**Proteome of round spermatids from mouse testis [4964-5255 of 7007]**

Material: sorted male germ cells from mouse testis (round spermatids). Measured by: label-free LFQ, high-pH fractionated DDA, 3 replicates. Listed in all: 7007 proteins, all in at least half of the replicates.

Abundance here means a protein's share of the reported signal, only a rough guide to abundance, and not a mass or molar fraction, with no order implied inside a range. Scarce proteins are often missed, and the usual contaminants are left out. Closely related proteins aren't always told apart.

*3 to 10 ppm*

| gene | protein name |
| --- | --- |
| Abr | Active breakpoint cluster region-related protein |
| Actl9 | Actin-like protein 9 |
| Adar | Double-stranded RNA-specific adenosine deaminase |
| Adat2 | tRNA-specific adenosine deaminase 2 |
| Ag2 | Uncharacterized protein C11orf96 homolog |
| Aifm2 | Ferroptosis suppressor protein 1 |
| Ak3 | GTP:AMP phosphotransferase AK3, mitochondrial |
| Akt2 | RAC-beta serine/threonine-protein kinase |
| Ap5z1 | AP-5 complex subunit zeta-1 |
| Arfip2 | Arfaptin-2 |
| Arhgap23 | Rho GTPase-activating protein 23 |
| Arhgap32 | Rho GTPase-activating protein 32 |
| Arid3a | AT-rich interactive domain-containing protein 3A |
| Arvcf | Splicing regulator ARVCF |
| Atpaf2 | ATP synthase mitochondrial F1 complex assembly factor 2 |
| B1ARW8 | Uncharacterized protein C1orf122 homolog |
| B9d2 | B9 domain-containing protein 2 |
| Bloc1s4 | Biogenesis of lysosome-related organelles complex 1 subunit 4 |
| Blvrb | Flavin reductase (NADPH) |
| Brf1 | Transcription factor IIIB 90 kDa subunit |
| Brix1 | Ribosome biogenesis protein BRX1 homolog |
| Ca2 | Carbonic anhydrase 2 |
| Cacul1 | CDK2-associated and cullin domain-containing protein 1 |
| Camk4 | Calcium/calmodulin-dependent protein kinase type IV |
| Carhsp1 | Calcium-regulated heat stable protein 1 |
| Catsperd | Cation channel sperm-associated auxiliary subunit delta |
| Catsperz | Cation channel sperm-associated auxiliary subunit zeta |
| Ccna1 | Cyclin-A1 |
| Ccnt2 | Cyclin-T2 |
| Cd151 | CD151 antigen |
| Cdadc1 | Cytidine and dCMP deaminase domain-containing protein 1 |
| Cdc42bpb | Serine/threonine-protein kinase MRCK beta |
| Cdc42ep3 | Cdc42 effector protein 3 |
| Cdc45 | Cell division control protein 45 homolog |
| Cdk19 | Cyclin-dependent kinase 19 |
| Cdt1 | DNA replication factor Cdt1 |
| Cdyl2 | Chromodomain Y-like protein 2 |
| Cecr2 | Chromatin remodeling regulator CECR2 |
| Cenpa | Histone H3-like centromeric protein A |
| Cenpt | Centromere protein T |
| Cep97 | Centrosomal protein of 97 kDa |
| Cers2 | Ceramide synthase 2 |
| Cggbp1 | CGG triplet repeat-binding protein 1 |
| Chaf1b | Chromatin assembly factor 1 subunit B |
| Chfr | E3 ubiquitin-protein ligase CHFR |
| Clcn7 | H(+)/Cl(-) exchange transporter 7 |
| Cnot8 | CCR4-NOT transcription complex subunit 8 |
| Cntrob | Centrobin |
| Col1a1 | Collagen alpha-1(I) chain |
| Commd9 | COMM domain-containing protein 9 |
| Cox20 | Cytochrome c oxidase assembly protein COX20, mitochondrial |
| Cramp1 | Protein cramped-like |
| Creb3l4 | Cyclic AMP-responsive element-binding protein 3-like protein 4 |
| Csk | Tyrosine-protein kinase CSK |
| Csnk1g3 | Casein kinase I isoform gamma-3 |
| Cstb | Cystatin-B |
| Ctsb | Cathepsin B |
| Cypt1 | Cysteine-rich perinuclear theca protein 1 |
| Dab2ip | Disabled homolog 2-interacting protein |
| Dag1 | Dystroglycan 1 |
| Dcaf10 | DDB1- and CUL4-associated factor 10 |
| Dcaf11 | DDB1- and CUL4-associated factor 11 |
| Dcun1d2 | DCN1-like protein 2 |
| Ddah1 | N(G),N(G)-dimethylarginine dimethylaminohydrolase 1 |
| Ddx49 | Probable ATP-dependent RNA helicase DDX49 |
| Deup1 | Deuterosome assembly protein 1 |
| Dhcr7 | 7-dehydrocholesterol reductase |
| Dnajc1 | DnaJ homolog subfamily C member 1 |
| Dph5 | Diphthine methyl ester synthase |
| Dpp9 | Dipeptidyl peptidase 9 |
| E9QMW4 | Uncharacterized protein C16orf96 homolog |
| Ebag9 | Receptor-binding cancer antigen expressed on SiSo cells |
| Eif4e2 | Eukaryotic translation initiation factor 4E type 2 |
| Elmo1 | Engulfment and cell motility protein 1 |
| Elp5 | Elongator complex protein 5 |
| Emc10 | ER membrane protein complex subunit 10 |
| Endog | Endonuclease G, mitochondrial |
| Ep300 | Histone acetyltransferase p300 |
| Epm2aip1 | EPM2A-interacting protein 1 |
| Evl | Ena/VASP-like protein |
| F8a1 | 40-kDa huntingtin-associated protein |
| Fancg | Fanconi anemia group G protein homolog |
| Fbxw11 | F-box/WD repeat-containing protein 11 |
| Fcho2 | F-BAR domain only protein 2 |
| Fgd6 | FYVE, RhoGEF and PH domain-containing protein 6 |
| Firrm | FIGNL1-interacting regulator of recombination and mitosis |
| Flot1 | Flotillin-1 |
| Fmnl3 | Formin-like protein 3 |
| Galt | Galactose-1-phosphate uridylyltransferase |
| Gatd1 | Glutamine amidotransferase-like class 1 domain-containing protein 1 |
| Gba2 | Non-lysosomal glucosylceramidase |
| Gdpd4 | Glycerophosphodiester phosphodiesterase domain-containing protein 4 |
| Gdpgp1 | GDP-D-glucose phosphorylase 1 |
| Gipc1 | PDZ domain-containing protein GIPC1 |
| Glipr1l2 | GLIPR1-like protein 2 |
| Gmeb2 | Glucocorticoid modulatory element-binding protein 2 |
| Gorab | RAB6-interacting golgin |
| Gpr89 | Golgi pH regulator |
| Gtf2ird2 | General transcription factor II-I repeat domain-containing protein 2 |
| Gtf3c6 | General transcription factor 3C polypeptide 6 |
| Gtpbp3 | 5-taurinomethyluridine-[tRNA] synthase subunit GTPB3, mitochondrial |
| Gyg1 | Glycogenin-1 |
| H2-D1/H2-L | H-2 class I histocompatibility antigen, D-B alpha chain |
| Hdac3 | Histone deacetylase 3 |
| Hemgn | Hemogen |
| Higd2a | HIG1 domain family member 2A |
| Hk2 | Hexokinase-2 |
| Homez | Homeobox and leucine zipper protein Homez |
| Hpcal4 | Hippocalcin-like protein 4 |
| Hrob | Homologous recombination OB-fold protein |
| Ica1 | Islet cell autoantigen 1 |
| Idh2 | Isocitrate dehydrogenase [NADP], mitochondrial |
| Imp3 | U3 small nucleolar ribonucleoprotein protein IMP3 |
| Inpp5d | Phosphatidylinositol 3,4,5-trisphosphate 5-phosphatase 1 |
| Ip6k1 | Inositol hexakisphosphate kinase 1 |
| Iqca1 | Dynein regulatory complex protein 11 |
| Isca1 | Iron-sulfur cluster assembly 1 homolog, mitochondrial |
| Itfg1 | T-cell immunomodulatory protein |
| Itga1 | Integrin alpha-1 |
| Itsn2 | Intersectin-2 |
| Kansl3 | KAT8 regulatory NSL complex subunit 3 |
| Katnip | Katanin-interacting protein |
| Kdm2b | Lysine-specific demethylase 2B |
| Kif18a | Kinesin-like protein KIF18A |
| Kmt2d | Histone-lysine N-methyltransferase 2D |
| Lactb2 | Endoribonuclease LACTB2 |
| Leng1 | Leukocyte receptor cluster member 1 homolog |
| Lrrc42 | Leucine-rich repeat-containing protein 42 |
| Lrsam1 | E3 ubiquitin-protein ligase LRSAM1 |
| Man1a2 | Mannosyl-oligosaccharide 1,2-alpha-mannosidase IB |
| Man2b1 | Lysosomal alpha-mannosidase |
| Map2 | Microtubule-associated protein 2 |
| Mapk15 | Mitogen-activated protein kinase 15 |
| Mavs | Mitochondrial antiviral-signaling protein |
| Mccc1 | Methylcrotonoyl-CoA carboxylase subunit alpha, mitochondrial |
| Med12 | Mediator of RNA polymerase II transcription subunit 12 |
| Melk | Maternal embryonic leucine zipper kinase |
| Mettl2 | tRNA N(3)-cytidine methyltransferase METTL2 |
| Mis12 | Protein MIS12 homolog |
| Mis18a | Protein Mis18-alpha |
| Mpdz | Multiple PDZ domain protein |
| Mrnip | MRN complex-interacting protein |
| Mrpl10 | Large ribosomal subunit protein uL10m |
| Mrpl23 | Large ribosomal subunit protein uL23m |
| Mrpl33 | Large ribosomal subunit protein bL33m |
| Mrps10 | Small ribosomal subunit protein uS10m |
| Mrps12 | Small ribosomal subunit protein uS12m |
| Mtcl2 | Microtubule cross-linking factor 2 |
| Mterf3 | Transcription termination factor 3, mitochondrial |
| Mtg1 | Mitochondrial ribosome-associated GTPase 1 |
| Myo7a | Unconventional myosin-VIIa |
| Naf1 | H/ACA ribonucleoprotein complex non-core subunit NAF1 |
| Naga | Alpha-N-acetylgalactosaminidase |
| Naprt | Nicotinate phosphoribosyltransferase |
| Nars2 | Asparaginyl-tRNA synthetase |
| Ncaph2 | Condensin-2 complex subunit H2 |
| Ndufaf4 | NADH dehydrogenase [ubiquinone] 1 alpha subcomplex assembly factor 4 |
| Nek2 | Serine/threonine-protein kinase Nek2 |
| Nisch | Nischarin |
| Nkap | NF-kappa-B-activating protein |
| Nlrp4c | NACHT, LRR and PYD domains-containing protein 4C |
| Nol7 | U3 small nucleolar RNA-associated protein NOL7 |
| Nr2c1 | Nuclear receptor subfamily 2 group C member 1 |
| Nsdhl | Sterol-4-alpha-carboxylate 3-dehydrogenase, decarboxylating |
| Obi1 | ORC ubiquitin ligase 1 |
| Odf2l | Protein BCAP |
| Oxnad1 | Oxidoreductase NAD-binding domain-containing protein 1 |
| Pacs2 | Phosphofurin acidic cluster sorting protein 2 |
| Pan3 | PAN2-PAN3 deadenylation complex subunit Pan3 |
| Papss1 | Bifunctional 3'-phosphoadenosine 5'-phosphosulfate synthase 1 |
| Pde1a | Dual specificity calcium/calmodulin-dependent 3',5'-cyclic nucleotide phosphodiesterase 1A |
| Pdzk1ip1 | PDZK1-interacting protein 1 |
| Per1 | Period circadian protein homolog 1 |
| Phip | PH-interacting protein |
| Phkg2 | Phosphorylase b kinase gamma catalytic chain, liver/testis isoform |
| Phtf1 | Protein PHTF1 |
| Pls1 | Plastin-1 |
| Pls3 | Plastin-3 |
| Pnpla6 | Patatin-like phospholipase domain-containing protein 6 |
| Pnpo | Pyridoxine-5'-phosphate oxidase |
| Pole4 | DNA polymerase epsilon subunit 4 |
| Pou5f2 | POU domain, class 5, transcription factor 2 |
| Ppcs | Phosphopantothenate--cysteine ligase |
| Ppfibp2 | Liprin-beta-2 |
| Ppox | Protoporphyrinogen oxidase |
| Ppp2r2d | Serine/threonine-protein phosphatase 2A 55 kDa regulatory subunit B delta isoform |
| Pqbp1 | Polyglutamine-binding protein 1 |
| Prkag1 | 5'-AMP-activated protein kinase subunit gamma-1 |
| Prkx | cAMP-dependent protein kinase catalytic subunit PRKX |
| Prmt6 | Protein arginine N-methyltransferase 6 |
| Prr11 | Proline-rich protein 11 |
| Ptgr3 | Prostaglandin reductase-3 |
| Ptprz1 | Receptor-type tyrosine-protein phosphatase zeta |
| Q922M7 | Ashwin |
| Qpctl | Glutaminyl-peptide cyclotransferase-like protein |
| Qtrt1 | Queuine tRNA-ribosyltransferase catalytic subunit 1 |
| Qtrt2 | Queuine tRNA-ribosyltransferase accessory subunit 2 |
| Rabggtb | Geranylgeranyl transferase type-2 subunit beta |
| Rad1 | Cell cycle checkpoint protein RAD1 |
| Rad9b | Cell cycle checkpoint control protein RAD9B |
| Rbm45 | RNA-binding protein 45 |
| Rbpj | Recombining binding protein suppressor of hairless |
| Rc3h1 | Roquin-1 |
| Recql4 | ATP-dependent DNA helicase Q4 |
| Rfk | Riboflavin kinase |
| Rfxap | Regulatory factor X-associated protein |
| Rmnd5b | E3 ubiquitin-protein transferase RMND5B |
| Rnaseh2b | Ribonuclease H2 subunit B |
| Rnf138 | E3 ubiquitin-protein ligase RNF138 |
| Rnf146 | E3 ubiquitin-protein ligase RNF146 |
| Rpgrip1l | Protein fantom |
| Rpp25l | Ribonuclease P protein subunit p25-like protein |
| Rpp38 | Ribonuclease P protein subunit p38 |
| Rps19bp1 | Active regulator of SIRT1 |
| Rsc1a1 | Regulatory solute carrier protein family 1 member 1 |
| Rtel1 | Regulator of telomere elongation helicase 1 |
| S100a10 | Protein S100-A10 |
| Samd4a | Protein Smaug homolog 1 |
| Sanbr | SANT and BTB domain regulator of class switch recombination |
| Sdccag8 | Serologically defined colon cancer antigen 8 homolog |
| Selenbp1/Selenbp2 | Methanethiol oxidase |
| Selenom | Selenoprotein M |
| Selenoo | Protein adenylyltransferase SelO, mitochondrial |
| Setd6 | N-lysine methyltransferase SETD6 |
| Sgpp1 | Sphingosine-1-phosphate phosphatase 1 |
| Shroom4 | Protein Shroom4 |
| Sik3 | Serine/threonine-protein kinase SIK3 |
| Sike1 | Suppressor of IKBKE 1 |
| Slc25a11 | Mitochondrial 2-oxoglutarate/malate carrier protein |
| Slc25a32 | Solute carrier family 25 member 32 |
| Slc30a7 | Zinc transporter 7 |
| Slc35a2 | UDP-galactose translocator |
| Slc39a11 | Zinc transporter ZIP11 |
| Slc7a1 | High affinity cationic amino acid transporter 1 |
| Slc9b1 | Sodium/hydrogen exchanger 9B1 |
| Slx4ip | Protein SLX4IP |
| Smpd2 | Sphingomyelin phosphodiesterase 2 |
| Smug1 | Single-strand selective monofunctional uracil DNA glycosylase |
| Spata19 | Spermatogenesis-associated protein 19, mitochondrial |
| Speg | Striated muscle-specific serine/threonine-protein kinase |
| Spindoc | Spindlin interactor and repressor of chromatin-binding protein |
| Sppl3 | Signal peptide peptidase-like 3 |
| Stx1b | Syntaxin-1B |
| Sumf2 | Inactive C-alpha-formylglycine-generating enzyme 2 |
| Tab1 | TGF-beta-activated kinase 1 and MAP3K7-binding protein 1 |
| Tango6 | Transport and Golgi organization protein 6 homolog |
| Tbc1d12 | TBC1 domain family member 12 |
| TCAIM | T-cell activation inhibitor, mitochondrial |
| Tctn3 | Tectonic-3 |
| Tent4b | Terminal nucleotidyltransferase 4B |
| Terb2 | Telomere repeats-binding bouquet formation protein 2 |
| Thap12 | 52 kDa repressor of the inhibitor of the protein kinase |
| Thnsl2 | Threonine synthase-like 2 |
| Thoc7 | THO complex subunit 7 homolog |
| Tk2 | Thymidine kinase 2, mitochondrial |
| Tmco1 | Calcium load-activated calcium channel |
| Tmem19 | Transmembrane protein 19 |
| Tmem248 | Transmembrane protein 248 |
| Tmod2 | Tropomodulin-2 |
| Tom1l1 | TOM1-like protein 1 |
| Tomm6 | Mitochondrial import receptor subunit TOM6 homolog |
| Topors | E3 ubiquitin-protein ligase Topors |
| Tp53bp2 | Apoptosis-stimulating of p53 protein 2 |
| Tpm1 | Tropomyosin alpha-1 chain |
| Tprkb | EKC/KEOPS complex subunit Tprkb |
| Trappc14 | Trafficking protein particle complex subunit 14 |
| Trmt6 | tRNA (adenine(58)-N(1))-methyltransferase non-catalytic subunit TRM6 |
| Trnau1ap | tRNA selenocysteine 1-associated protein 1 |
| Trpc4ap | Short transient receptor potential channel 4-associated protein |
| Tsc22d3 | TSC22 domain family protein 3 |
| Ttc16 | Tetratricopeptide repeat protein 16 |
| Ttc19 | Tetratricopeptide repeat protein 19, mitochondrial |
| Tti2 | TELO2-interacting protein 2 |
| Ube2r2 | Ubiquitin-conjugating enzyme E2 R2 |
| Usp28 | Ubiquitin carboxyl-terminal hydrolase 28 |
| Vps72 | Vacuolar protein sorting-associated protein 72 homolog |
| Vwa3a | von Willebrand factor A domain-containing protein 3A |
| Washc4 | WASH complex subunit 4 |
| Wasl | Actin nucleation-promoting factor WASL |
| Wdr89 | WD repeat-containing protein 89 |
| Wee1 | Wee1-like protein kinase |
| Xpr1 | Solute carrier family 53 member 1 |
| Xrn1 | 5'-3' exoribonuclease 1 |
| Zc2hc1a | Zinc finger C2HC domain-containing protein 1A |
| Zc3h10 | Zinc finger CCCH domain-containing protein 10 |
| Zcchc10 | Zinc finger CCHC domain-containing protein 10 |
| Zdhhc17 | Palmitoyltransferase ZDHHC17 |
| Zdhhc19 | Palmitoyltransferase ZDHHC19 |
| Znf131 | Zinc finger protein 131 |
| Znf428 | Zinc finger protein 428 |
| Znf451 | E3 SUMO-protein ligase ZNF451 |
| Znf706 | Zinc finger protein 706 |